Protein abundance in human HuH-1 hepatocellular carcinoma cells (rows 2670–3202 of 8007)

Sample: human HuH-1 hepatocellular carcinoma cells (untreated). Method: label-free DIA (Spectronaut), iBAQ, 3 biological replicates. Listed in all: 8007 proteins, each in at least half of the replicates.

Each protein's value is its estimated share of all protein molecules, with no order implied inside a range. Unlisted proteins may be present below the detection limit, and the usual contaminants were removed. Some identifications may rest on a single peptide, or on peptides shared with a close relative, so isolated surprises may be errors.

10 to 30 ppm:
  AACS – Acetoacetyl-CoA synthetase
  AAGAB – Alpha- and gamma-adaptin-binding protein p34
  ABI2 – Abl interactor 2
  ABLIM1 – Actin-binding LIM protein 1
  ACAD8 – Isobutyryl-CoA dehydrogenase, mitochondrial
  ACOX1 – Peroxisomal acyl-coenzyme A oxidase 1
  ACP2 – Lysosomal acid phosphatase
  ACSF2 – Medium-chain acyl-CoA ligase ACSF2, mitochondrial
  ACSS1 – Acetyl-coenzyme A synthetase 2-like, mitochondrial
  ACSS2 – Acetyl-coenzyme A synthetase, cytoplasmic
  ADAM10 – Disintegrin and metalloproteinase domain-containing protein 10
  ADNP – Activity-dependent neuroprotector homeobox protein
  ADPGK – ADP-dependent glucokinase
  AFDN – Afadin
  AFG2B – ATPase family gene 2 protein homolog B
  AGFG2 – Arf-GAP domain and FG repeat-containing protein 2
  AGPAT2 – 1-acyl-sn-glycerol-3-phosphate acyltransferase beta
  AGPS – Alkyldihydroxyacetonephosphate synthase, peroxisomal
  AHCTF1 – Protein ELYS
  AIFM2 – Ferroptosis suppressor protein 1
  AKAP1 – A-kinase anchor protein 1, mitochondrial
  AKAP8L – A-kinase anchor protein 8-like
  AKT1S1 – Proline-rich AKT1 substrate 1
  ANKFY1 – Rabankyrin-5
  ANKHD1 – Ankyrin repeat and KH domain-containing protein 1
  ANKRD28 – Serine/threonine-protein phosphatase 6 regulatory ankyrin repeat subunit A
  ANLN – Anillin
  AP2A2 – AP-2 complex subunit alpha-2
  APOL2 – Apolipoprotein L2
  APOO – MICOS complex subunit MIC26
  APOOL – MICOS complex subunit MIC27
  APPL1 – DCC-interacting protein 13-alpha
  ARFIP1 – Arfaptin-1
  ARGLU1 – Arginine and glutamate-rich protein 1
  ARMC1 – Armadillo repeat-containing protein 1
  ARMC10 – Armadillo repeat-containing protein 10
  ARMC6 – Armadillo repeat-containing protein 6
  ARMT1 – Damage-control phosphatase ARMT1
  ARPC1A – Actin-related protein 2/3 complex subunit 1A
  ASDURF – ASNSD1 upstream open reading frame protein
  ATAD1 – Outer mitochondrial transmembrane helix translocase
  ATG101 – Autophagy-related protein 101
  ATG5 – Autophagy protein 5
  ATP5IF1 – ATPase inhibitor, mitochondrial
  ATP6V1B2 – V-type proton ATPase subunit B, brain isoform
  ATXN10 – Ataxin-10
  AUH – Methylglutaconyl-CoA hydratase, mitochondrial
  AURKB – Aurora kinase B
  B3GAT3 – Galactosylgalactosylxylosylprotein 3-beta-glucuronosyltransferase 3
  BCL2L1 – Bcl-2-like protein 1
  BCS1L – Mitochondrial chaperone BCS1
  BDH1 – D-beta-hydroxybutyrate dehydrogenase, mitochondrial
  BET1 – BET1 homolog
  BNIP1 – Vesicle transport protein SEC20
  C19orf25 – UPF0449 protein C19orf25
  CAB39 – Calcium-binding protein 39
  CAPN2 – Calpain-2 catalytic subunit
  CASP6 – Caspase-6
  CC2D1A – Coiled-coil and C2 domain-containing protein 1A
  CC2D1B – Coiled-coil and C2 domain-containing protein 1B
  CCDC137 – Coiled-coil domain-containing protein 137
  CCDC22 – Coiled-coil domain-containing protein 22
  CCDC51 – Mitochondrial potassium channel
  CCDC59 – Thyroid transcription factor 1-associated protein 26
  CCDC9 – Coiled-coil domain-containing protein 9
  CCDC97 – Coiled-coil domain-containing protein 97
  CCNK – Cyclin-K
  CD46 – Membrane cofactor protein
  CD63 – CD63 antigen
  CDC16 – Cell division cycle protein 16 homolog
  CDC42EP1 – Cdc42 effector protein 1
  CDH17 – Cadherin-17
  CDK5 – Cyclin-dependent kinase 5
  CDK7 – Cyclin-dependent kinase 7
  CDK9 – Cyclin-dependent kinase 9
  CEBPA – CCAAT/enhancer-binding protein alpha
  CETN2 – Centrin-2
  CGGBP1 – CGG triplet repeat-binding protein 1
  CGN – Cingulin
  CHCHD1 – Small ribosomal subunit protein mS37
  CHCHD10 – Coiled-coil-helix-coiled-coil-helix domain-containing protein 10, mitochondrial
  CHCHD6 – MICOS complex subunit MIC25
  CHD1L – Chromodomain-helicase-DNA-binding protein 1-like
  CHMP2B – Charged multivesicular body protein 2b
  CHUK – Inhibitor of nuclear factor kappa-B kinase subunit alpha
  CIAO2B – Cytosolic iron-sulfur assembly component 2B
  CKMT1A – Creatine kinase U-type, mitochondrial
  CLP1 – Polyribonucleotide 5'-hydroxyl-kinase Clp1
  CMTR1 – Cap-specific mRNA (nucleoside-2'-O-)-methyltransferase 1
  CNIH4 – Protein cornichon homolog 4
  CNOT2 – CCR4-NOT transcription complex subunit 2
  CNPY3 – Protein canopy homolog 3
  COA7 – Cytochrome c oxidase assembly factor 7
  COIL – Coilin
  COMMD3 – COMM domain-containing protein 3
  CORO7 – Coronin-7
  CPD – Carboxypeptidase D
  CPSF1 – Cleavage and polyadenylation specificity factor subunit 1
  CPSF3 – Cleavage and polyadenylation specificity factor subunit 3
  CPT2 – Carnitine O-palmitoyltransferase 2, mitochondrial
  CRNKL1 – Crooked neck-like protein 1
  CRYAB – Alpha-crystallin B chain
  CRYL1 – Lambda-crystallin homolog
  CST3 – Cystatin-C
  CTAG2 – Cancer/testis antigen 2
  CTBP1 – C-terminal-binding protein 1
  CTPS2 – CTP synthase 2
  CUSTOS – Protein CUSTOS
  CUTA – Protein CutA
  CWC22 – Pre-mRNA-splicing factor CWC22 homolog
  CWF19L1 – CWF19-like protein 1
  CYBA – Cytochrome b-245 light chain
  CYP27A1 – Sterol 26-hydroxylase, mitochondrial
  CZIB – CXXC motif containing zinc binding protein
  DBT – Lipoamide acyltransferase component of branched-chain alpha-keto acid dehydrogenase complex, mitochondrial
  DCAF8 – DDB1- and CUL4-associated factor 8
  DCK – Deoxycytidine kinase
  DCTN5 – Dynactin subunit 5
  DCTPP1 – dCTP pyrophosphatase 1
  DDX20 – Probable ATP-dependent RNA helicase DDX20
  DDX24 – ATP-dependent RNA helicase DDX24
  DDX50 – ATP-dependent RNA helicase DDX50
  DDX51 – ATP-dependent RNA helicase DDX51
  DDX59 – Probable ATP-dependent RNA helicase DDX59
  DENND10 – DENN domain-containing protein 10
  DERA – Deoxyribose-phosphate aldolase
  DERL2 – Derlin-2
  DHRS1 – Dehydrogenase/reductase SDR family member 1
  DHRS4 – Dehydrogenase/reductase SDR family member 4
  DHX16 – Pre-mRNA-splicing factor ATP-dependent RNA helicase DHX16
  DHX33 – ATP-dependent RNA helicase DHX33
  DIABLO – Diablo IAP-binding mitochondrial protein
  DIP2B – Disco-interacting protein 2 homolog B
  DMAP1 – DNA methyltransferase 1-associated protein 1
  DNAJB12 – DnaJ homolog subfamily B member 12
  DNAJC17 – DnaJ homolog subfamily C member 17
  DPH2 – 2-(3-amino-3-carboxypropyl)histidine synthase subunit 2
  DPP4 – Dipeptidyl peptidase 4
  DPYSL3 – Dihydropyrimidinase-related protein 3
  DUS2 – tRNA-dihydrouridine(20) synthase [NAD(P)+]-like
  ECSIT – Evolutionarily conserved signaling intermediate in Toll pathway, mitochondrial
  EGFR – Epidermal growth factor receptor
  EGLN1 – Egl nine homolog 1
  EIF2D – Eukaryotic translation initiation factor 2D
  EIF2S3B – Eukaryotic translation initiation factor 2 subunit 3B
  EIF4E2 – Eukaryotic translation initiation factor 4E type 2
  EIPR1 – EARP and GARP complex-interacting protein 1
  ELOF1 – Transcription elongation factor 1 homolog
  ELOVL5 – Very long chain fatty acid elongase 5
  EMC8 – ER membrane protein complex subunit 8
  EPB41 – Protein 4.1
  EPN1 – Epsin-1
  ERAP1 – Endoplasmic reticulum aminopeptidase 1
  ERBIN – Erbin
  ERC1 – ELKS/Rab6-interacting/CAST family member 1
  ESF1 – ESF1 homolog
  EXOSC9 – Exosome complex component RRP45
  FAM210A – Protein FAM210A
  FAM3C – Protein FAM3C
  FASTKD5 – FAST kinase domain-containing protein 5, mitochondrial
  FBXO4 – F-box only protein 4
  FBXO7 – F-box only protein 7
  FERMT1 – Fermitin family homolog 1
  FGL1 – Fibrinogen-like protein 1
  FKBP8 – Peptidyl-prolyl cis-trans isomerase FKBP8
  FLVCR1 – Choline/ethanolamine transporter FLVCR1
  FMC1 – Protein FMC1 homolog
  FNBP1L – Formin-binding protein 1-like
  FOXK1 – Forkhead box protein K1
  FOXRED1 – FAD-dependent oxidoreductase domain-containing protein 1
  FRG1 – Protein FRG1
  FUNDC2 – FUN14 domain-containing protein 2
  GABARAPL2 – Gamma-aminobutyric acid receptor-associated protein-like 2
  GABPA – GA-binding protein alpha chain
  GALT – Galactose-1-phosphate uridylyltransferase
  GAPVD1 – GTPase-activating protein and VPS9 domain-containing protein 1
  GBP1 – Guanylate-binding protein 1
  GCDH – Glutaryl-CoA dehydrogenase, mitochondrial
  GCFC2 – Intron Large complex component GCFC2
  GGH – Gamma-glutamyl hydrolase
  GIGYF2 – GRB10-interacting GYF protein 2
  GINS1 – DNA replication complex GINS protein PSF1
  GINS2 – DNA replication complex GINS protein PSF2
  GINS3 – DNA replication complex GINS protein PSF3
  GK – Glycerol kinase
  GLTPD2 – Glycolipid transfer protein domain-containing protein 2
  GLYR1 – Cytokine-like nuclear factor N-PAC
  GNL2 – Nucleolar GTP-binding protein 2
  GOLPH3 – Golgi phosphoprotein 3
  GOPC – Golgi-associated PDZ and coiled-coil motif-containing protein
  GPC1 – Glypican-1
  GPC3 – Glypican-3
  GPN1 – GPN-loop GTPase 1
  GPX1 – Glutathione peroxidase 1
  GPX2 – Glutathione peroxidase 2
  GSK3B – Glycogen synthase kinase-3 beta
  GSKIP – GSK3B-interacting protein
  GSN – Gelsolin
  GSTM4 – Glutathione S-transferase Mu 4
  GTSF1 – Gametocyte-specific factor 1
  GULP1 – PTB domain-containing engulfment adapter protein 1
  GYS1 – Glycogen [starch] synthase, muscle
  HABP4 – Intracellular hyaluronan-binding protein 4
  HACD2 – Very-long-chain (3R)-3-hydroxyacyl-CoA dehydratase 2
  HAGH – Hydroxyacylglutathione hydrolase, mitochondrial
  HBS1L – HBS1-like protein
  HDHD2 – Haloacid dehalogenase-like hydrolase domain-containing protein 2
  HEATR1 – HEAT repeat-containing protein 1
  HEATR3 – HEAT repeat-containing protein 3
  HECTD1 – E3 ubiquitin-protein ligase HECTD1
  HIGD2A – HIG1 domain family member 2A, mitochondrial
  HK2 – Hexokinase-2
  HMBS – Porphobilinogen deaminase
  HMGCL – Hydroxymethylglutaryl-CoA lyase, mitochondrial
  HNF4A – Hepatocyte nuclear factor 4-alpha
  HUWE1 – E3 ubiquitin-protein ligase HUWE1
  IBA57 – Iron-sulfur cluster assembly factor IBA57, mitochondrial
  IGF2R – Cation-independent mannose-6-phosphate receptor
  IKBKG – NF-kappa-B essential modulator
  INF2 – Inverted formin-2
  INIP – SOSS complex subunit C
  IPO9 – Importin-9
  IRF2BP1 – Interferon regulatory factor 2-binding protein 1
  IRF3 – Interferon regulatory factor 3
  ISCU – Iron-sulfur cluster assembly enzyme ISCU
  ISY1 – Pre-mRNA-splicing factor ISY1 homolog
  KDM2A – Lysine-specific demethylase 2A
  KEAP1 – Kelch-like ECH-associated protein 1
  KIAA2013 – Uncharacterized protein KIAA2013
  KIF2C – Kinesin-like protein KIF2C
  KIF4A – Chromosome-associated kinesin KIF4A
  KIN – DNA/RNA-binding protein KIN17
  KLC1 – Kinesin light chain 1
  KRT20 – Keratin, type I cytoskeletal 20
  LAMB1 – Laminin subunit beta-1
  LAMTOR3 – Ragulator complex protein LAMTOR3
  LAMTOR4 – Ragulator complex protein LAMTOR4
  LARP7 – La-related protein 7
  LARS2 – Leucine--tRNA ligase, mitochondrial
  LCMT1 – Leucine carboxyl methyltransferase 1
  LEMD2 – LEM domain-containing protein 2
  LENG1 – Leukocyte receptor cluster member 1
  LEO1 – RNA polymerase-associated protein LEO1
  LIMS1 – LIM and senescent cell antigen-like-containing domain protein 1
  LMO7 – LIM domain only protein 7
  LRRFIP1 – Leucine-rich repeat flightless-interacting protein 1
  LSG1 – Large subunit GTPase 1 homolog
  LSM14A – Protein LSM14 homolog A
  LSR – Lipolysis-stimulated lipoprotein receptor
  LTV1 – Protein LTV1 homolog
  LYPLAL1 – Lysophospholipase-like protein 1
  MACROD1 – ADP-ribose glycohydrolase MACROD1
  MAN2A1 – Alpha-mannosidase 2
  MAP2K4 – Dual specificity mitogen-activated protein kinase kinase 4
  MAP2K6 – Dual specificity mitogen-activated protein kinase kinase 6
  MBD3 – Methyl-CpG-binding domain protein 3
  MCRIP1 – Mapk-regulated corepressor-interacting protein 1
  MEPCE – 7SK snRNA methylphosphate capping enzyme
  METTL13 – eEF1A lysine and N-terminal methyltransferase
  METTL14 – N(6)-adenosine-methyltransferase non-catalytic subunit METTL14
  METTL5 – rRNA N(6)-adenosine-methyltransferase METTL5
  MFAP1 – Microfibrillar-associated protein 1
  MFF – Mitochondrial fission factor
  MGAT1 – Alpha-1,3-mannosyl-glycoprotein 2-beta-N-acetylglucosaminyltransferase
  MLKL – Mixed lineage kinase domain-like protein
  MMGT1 – ER membrane protein complex subunit 5
  MMUT – Methylmalonyl-CoA mutase, mitochondrial
  MOB4 – MOB-like protein phocein
  MOCS2 – Molybdopterin synthase sulfur carrier subunit
  MORF4L2 – Mortality factor 4-like protein 2
  MRM3 – rRNA methyltransferase 3, mitochondrial
  MRPL10 – Large ribosomal subunit protein uL10m
  MRPL20 – Large ribosomal subunit protein bL20m
  MRPL30 – Large ribosomal subunit protein uL30m
  MRPL35 – Large ribosomal subunit protein bL35m
  MRPL52 – Large ribosomal subunit protein mL52
  MRPS10 – Small ribosomal subunit protein uS10m
  MRPS14 – Small ribosomal subunit protein uS14m
  MRPS30 – Large ribosomal subunit protein mL65
  MSRA – Mitochondrial peptide methionine sulfoxide reductase
  MSTO1 – Protein misato homolog 1
  MT-ATP6 – ATP synthase F(0) complex subunit a
  MT-ND1 – NADH-ubiquinone oxidoreductase chain 1
  MTARC2 – Mitochondrial amidoxime reducing component 2
  MTCH1 – Mitochondrial carrier homolog 1
  MTHFD1L – Monofunctional C1-tetrahydrofolate synthase, mitochondrial
  MTHFD2 – Bifunctional methylenetetrahydrofolate dehydrogenase/cyclohydrolase, mitochondrial
  MTX1 – Metaxin-1
  MYD88 – Myeloid differentiation primary response protein MyD88
  MYO18A – Unconventional myosin-XVIIIa
  MYO1A – Unconventional myosin-Ia
  MZT2B – Mitotic-spindle organizing protein 2B
  NAA20 – N-alpha-acetyltransferase 20
  NAA25 – N-alpha-acetyltransferase 25, NatB auxiliary subunit
  NAA30 – N-alpha-acetyltransferase 30
  NAPRT – Nicotinate phosphoribosyltransferase
  NARS2 – Asparaginyl-tRNA synthetase
  NBN – Nibrin
  NCBP2AS2 – Protein NCBP2AS2
  NCBP3 – Nuclear cap-binding protein subunit 3
  NCKAP1 – Nck-associated protein 1
  NDC80 – Kinetochore protein NDC80 homolog
  NDRG2 – Protein NDRG2
  NDUFA1 – NADH dehydrogenase [ubiquinone] 1 alpha subcomplex subunit 1
  NDUFA3 – NADH dehydrogenase [ubiquinone] 1 alpha subcomplex subunit 3
  NDUFA7 – NADH dehydrogenase [ubiquinone] 1 alpha subcomplex subunit 7
  NECAP2 – Adaptin ear-binding coat-associated protein 2
  NEK7 – Serine/threonine-protein kinase Nek7
  NELFB – Negative elongation factor B
  NELFCD – Negative elongation factor C/D
  NENF – Neudesin
  NFATC2IP – NFATC2-interacting protein
  NFU1 – NFU1 iron-sulfur cluster scaffold homolog, mitochondrial
  NMD3 – 60S ribosomal export protein NMD3
  NME4 – Nucleoside diphosphate kinase, mitochondrial
  NME6 – Nucleoside diphosphate kinase 6
  NOP14 – Nucleolar protein 14
  NR2C2AP – Nuclear receptor 2C2-associated protein
  NRF1 – Nuclear respiratory factor 1
  NRM – Nurim
  NSUN4 – 5-cytosine rRNA methyltransferase NSUN4
  NT5E – 5'-nucleotidase
  NUDT16L1 – Tudor-interacting repair regulator protein
  NUDT4 – Diphosphoinositol polyphosphate phosphohydrolase 2
  NUMB – Protein numb homolog
  NXT1 – NTF2-related export protein 1
  OCIAD2 – OCIA domain-containing protein 2
  OGA – Protein O-GlcNAcase
  P3H1 – Prolyl 3-hydroxylase 1
  PAPOLA – Poly(A) polymerase alpha
  PARVB – Beta-parvin
  PCCA – Propionyl-CoA carboxylase alpha chain, mitochondrial
  PCCB – Propionyl-CoA carboxylase beta chain, mitochondrial
  PDCD4 – Programmed cell death protein 4
  PDE6D – Retinal rod rhodopsin-sensitive cGMP 3',5'-cyclic phosphodiesterase subunit delta
  PDXP – Chronophin
  PFKM – ATP-dependent 6-phosphofructokinase, muscle type
  PHACTR4 – Phosphatase and actin regulator 4
  PHAX – Phosphorylated adapter RNA export protein
  PHF14 – PHD finger protein 14
  PHF23 – PHD finger protein 23
  PHF6 – PHD finger protein 6
  PHLDA2 – Pleckstrin homology-like domain family A member 2
  PHYHIPL – Phytanoyl-CoA hydroxylase-interacting protein-like
  PIH1D1 – PIH1 domain-containing protein 1
  PIP4K2A – Phosphatidylinositol 5-phosphate 4-kinase type-2 alpha
  PITHD1 – PITH domain-containing protein 1
  PKN2 – Serine/threonine-protein kinase N2
  PLBD2 – Putative phospholipase B-like 2
  PLD3 – 5'-3' exonuclease PLD3
  PLOD3 – Multifunctional procollagen lysine hydroxylase and glycosyltransferase LH3
  PMM1 – Phosphomannomutase 1
  POLD2 – DNA polymerase delta subunit 2
  POLR1D – DNA-directed RNA polymerases I and III subunit RPAC2
  POLR1G – DNA-directed RNA polymerase I subunit RPA34
  POLR2F – DNA-directed RNA polymerases I, II, and III subunit RPABC2
  POLR3C – DNA-directed RNA polymerase III subunit RPC3
  PPAN – Suppressor of SWI4 1 homolog
  PPIL2 – RING-type E3 ubiquitin-protein ligase PPIL2
  PPM1B – Protein phosphatase 1B
  PPM1F – Protein phosphatase 1F
  PPP1R10 – Serine/threonine-protein phosphatase 1 regulatory subunit 10
  PPP6R3 – Serine/threonine-protein phosphatase 6 regulatory subunit 3
  PRAF2 – PRA1 family protein 2
  PRCC – Proline-rich protein PRCC
  PRKAG1 – 5'-AMP-activated protein kinase subunit gamma-1
  PRKAR1B – cAMP-dependent protein kinase type I-beta regulatory subunit
  PRPF38B – Pre-mRNA-splicing factor 38B
  PRPS1 – Ribose-phosphate pyrophosphokinase 1
  PSMG3 – Proteasome assembly chaperone 3
  PTER – N-acetyltaurine hydrolase
  PTP4A1 – Protein tyrosine phosphatase type IVA 1
  PTPN2 – Tyrosine-protein phosphatase non-receptor type 2
  PTRH1 – Peptidyl-tRNA hydrolase
  PUM1 – Pumilio homolog 1
  PYCARD – Apoptosis-associated speck-like protein containing a CARD
  QRICH1 – Transcriptional regulator QRICH1
  RAB11B – Ras-related protein Rab-11B
  RAB3B – Ras-related protein Rab-3B
  RAB3GAP2 – Rab3 GTPase-activating protein non-catalytic subunit
  RAB41 – Ras-related protein Rab-41
  RAB4A – Ras-related protein Rab-4A
  RAB8A – Ras-related protein Rab-8A
  RAB9A – Ras-related protein Rab-9A
  RABAC1 – Prenylated Rab acceptor protein 1
  RABGGTA – Geranylgeranyl transferase type-2 subunit alpha
  RANBP2 – E3 SUMO-protein ligase RanBP2
  RAP1GDS1 – Rap1 GTPase-GDP dissociation stimulator 1
  RAP2C – Ras-related protein Rap-2c
  RAVER1 – Ribonucleoprotein PTB-binding 1
  RBM12B – RNA-binding protein 12B
  RBM26 – RNA-binding protein 26
  RBM27 – RNA-binding protein 27
  RBM38 – RNA-binding protein 38
  RBM7 – RNA-binding protein 7
  RBMS1 – RNA-binding motif, single-stranded-interacting protein 1
  RBPMS – RNA-binding protein with multiple splicing
  RCN2 – Reticulocalbin-2
  REXO4 – RNA exonuclease 4
  RGPD8 – RANBP2-like and GRIP domain-containing protein 8
  RING1 – E3 ubiquitin-protein ligase RING1
  RNASEH2A – Ribonuclease H2 subunit A
  RNF20 – E3 ubiquitin-protein ligase BRE1A
  RNF40 – E3 ubiquitin-protein ligase BRE1B
  RNF5 – E3 ubiquitin-protein ligase RNF5
  ROCK2 – Rho-associated protein kinase 2
  RPP25 – Ribonuclease P protein subunit p25
  RPP25L – Ribonuclease P protein subunit p25-like protein
  RPUSD3 – Mitochondrial mRNA pseudouridine synthase RPUSD3
  RRP7A – Ribosomal RNA-processing protein 7 homolog A
  RTF2 – Replication termination factor 2
  RTL8C – Retrotransposon Gag-like protein 8C
  RUNX2 – Runt-related transcription factor 2
  SAP30BP – SAP30-binding protein
  SCRIB – Protein scribble homolog
  SDF2 – Stromal cell-derived factor 2
  SDSL – Serine dehydratase-like
  SEC23B – Protein transport protein Sec23B
  SEC61A2 – Protein transport protein Sec61 subunit alpha isoform 2
  SELP – P-selectin
  SEPHS2 – Selenide, water dikinase 2
  SERF2 – Small EDRK-rich factor 2
  SETD3 – Actin-histidine N-methyltransferase
  SF3B5 – Splicing factor 3B subunit 5
  SGPL1 – Sphingosine-1-phosphate lyase 1
  SHPK – Sedoheptulokinase
  SLC27A4 – Long-chain fatty acid transport protein 4
  SLC30A7 – Zinc transporter 7
  SLC35B2 – Adenosine 3'-phospho 5'-phosphosulfate transporter 1
  SLC39A14 – Metal cation symporter ZIP14
  SLC4A2 – Anion exchange protein 2
  SLC5A6 – Sodium-dependent multivitamin transporter
  SLC7A5 – Large neutral amino acids transporter small subunit 1
  SLFN11 – Schlafen family member 11
  SLTM – SAFB-like transcription modulator
  SMAP2 – Stromal membrane-associated protein 2
  SMARCC2 – SWI/SNF complex subunit SMARCC2
  SMARCD2 – SWI/SNF-related matrix-associated actin-dependent regulator of chromatin subfamily D member 2
  SMCHD1 – Structural maintenance of chromosomes flexible hinge domain-containing protein 1
  SMYD5 – Protein-lysine N-trimethyltransferase SMYD5
  SNAP29 – Synaptosomal-associated protein 29
  SNAPIN – SNARE-associated protein Snapin
  SNX17 – Sorting nexin-17
  SPECC1 – Cytospin-B
  SPTLC3 – Serine palmitoyltransferase 3
  SQLE – Squalene monooxygenase
  SRFBP1 – Serum response factor-binding protein 1
  SRRM1 – Serine/arginine repetitive matrix protein 1
  SSX2 – Protein SSX2
  STAMBP – STAM-binding protein
  STK26 – Serine/threonine-protein kinase 26
  STRBP – Spermatid perinuclear RNA-binding protein
  STX12 – Syntaxin-12
  STXBP3 – Syntaxin-binding protein 3
  STXBP6 – Syntaxin-binding protein 6
  SUPT6H – Transcription elongation factor SPT6
  SURF2 – Surfeit locus protein 2
  SYF2 – Pre-mRNA-splicing factor SYF2
  SYNGR2 – Synaptogyrin-2
  TAOK3 – Serine/threonine-protein kinase TAO3
  TARS3 – Threonine--tRNA ligase 2, cytoplasmic
  TBC1D13 – TBC1 domain family member 13
  TBL3 – Transducin beta-like protein 3
  TCEA2 – Transcription elongation factor A protein 2
  TDP2 – Tyrosyl-DNA phosphodiesterase 2
  TEX10 – Testis-expressed protein 10
  TFB1M – Dimethyladenosine transferase 1, mitochondrial
  TFIP11 – Tuftelin-interacting protein 11
  TGFBI – Transforming growth factor-beta-induced protein ig-h3
  THBS1 – Thrombospondin-1
  THEM4 – Acyl-coenzyme A thioesterase THEM4
  THOC2 – THO complex subunit 2
  THOC5 – THO complex subunit 5
  THUMPD1 – THUMP domain-containing protein 1
  TM9SF1 – Transmembrane 9 superfamily member 1
  TMED4 – Transmembrane emp24 domain-containing protein 4
  TMED7 – Transmembrane emp24 domain-containing protein 7
  TMEM115 – Transmembrane protein 115
  TMEM230 – Transmembrane protein 230
  TMEM70 – Transmembrane protein 70, mitochondrial
  TNPO3 – Transportin-3
  TNS3 – Tensin-3
  TOR1AIP1 – Torsin-1A-interacting protein 1
  TOR1AIP2 – Torsin-1A-interacting protein 2
  TOX4 – TOX high mobility group box family member 4
  TRAPPC2L – Trafficking protein particle complex subunit 2-like protein
  TRAPPC5 – Trafficking protein particle complex subunit 5
  TRIR – Telomerase RNA component interacting RNase
  TRMT1 – tRNA (guanine(26)-N(2))-dimethyltransferase
  TRMT2A – tRNA (uracil-5-)-methyltransferase homolog A
  TRMT61A – tRNA (adenine(58)-N(1))-methyltransferase catalytic subunit TRMT61A
  TTC27 – Tetratricopeptide repeat protein 27
  TTC4 – Tetratricopeptide repeat protein 4
  TUBGCP2 – Gamma-tubulin complex component 2
  TXLNG – Gamma-taxilin
  UBE4A – Ubiquitin conjugation factor E4 A
  UBXN4 – UBX domain-containing protein 4
  UFSP2 – Ufm1-specific protease 2
  UGT2A3 – UDP-glucuronosyltransferase 2A3
  UGT2B7 – UDP-glucuronosyltransferase 2B7
  UNG – Uracil-DNA glycosylase
  UPF3B – Regulator of nonsense transcripts 3B
  UQCC3 – Ubiquinol-cytochrome-c reductase complex assembly factor 3
  URB2 – Unhealthy ribosome biogenesis protein 2 homolog
  USP11 – Ubiquitin carboxyl-terminal hydrolase 11
  USP3 – Ubiquitin carboxyl-terminal hydrolase 3
  UTP11 – Probable U3 small nucleolar RNA-associated protein 11
  UTP15 – U3 small nucleolar RNA-associated protein 15 homolog
  UTP3 – Something about silencing protein 10
  UTP4 – U3 small nucleolar RNA-associated protein 4 homolog
  UXT – Protein UXT
  VNN1 – Pantetheinase
  VPS26B – Vacuolar protein sorting-associated protein 26B
  VPS33B – Vacuolar protein sorting-associated protein 33B
  VPS36 – Vacuolar protein-sorting-associated protein 36
  VPS45 – Vacuolar protein sorting-associated protein 45
  VPS51 – Vacuolar protein sorting-associated protein 51 homolog
  VTI1B – Vesicle transport through interaction with t-SNAREs homolog 1B
  WDR36 – WD repeat-containing protein 36
  WDR4 – tRNA (guanine-N(7)-)-methyltransferase non-catalytic subunit WDR4
  WDR43 – WD repeat-containing protein 43
  WDR46 – WD repeat-containing protein 46
  WDR74 – WD repeat-containing protein 74
  WNK1 – Serine/threonine-protein kinase WNK1
  YAP1 – Transcriptional coactivator YAP1
  YTHDC1 – YTH domain-containing protein 1
  YTHDF1 – YTH domain-containing family protein 1
  ZC3H11A – Zinc finger CCCH domain-containing protein 11A
  ZNF428 – Zinc finger protein 428
  ZNF622 – Cytoplasmic 60S subunit biogenesis factor ZNF622
  ZNF830 – Zinc finger protein 830
  ZNHIT2 – Zinc finger HIT domain-containing protein 2
  ZW10 – Centromere/kinetochore protein zw10 homolog